## ZMPSTE24 CAAX prenyl protease in Gallus gallus

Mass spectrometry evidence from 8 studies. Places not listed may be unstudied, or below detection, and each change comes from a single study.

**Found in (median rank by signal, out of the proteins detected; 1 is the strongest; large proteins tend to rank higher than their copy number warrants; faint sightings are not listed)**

* midbrain: no. 560 of 5800 (1 study)
* chondrogenic micromass culture: no. 640 of 5900 (1 study)
* embryonic fibroblasts: no. 1100 of 2300 (1 study)
* DT40 cells: no. 1800 of 5100 (2 studies)
* liver: no. 2000 of 5300 (1 study)
* brain: no. 3200 of 6300 (1 study)

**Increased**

* day 15 vs day 1 of chondrogenic culture, in chondrogenic micromass cultures from chicken embryonic limb bud chondroprogenitor cells: 2.2× (n=3)

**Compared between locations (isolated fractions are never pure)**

* migrasomes (collagen) vs cell body, in Gallus gallus embryo cells: 4× higher (n=3)
* migrasomes (trypsin) vs cell body, in Gallus gallus embryo cells: 2.8× higher (n=2)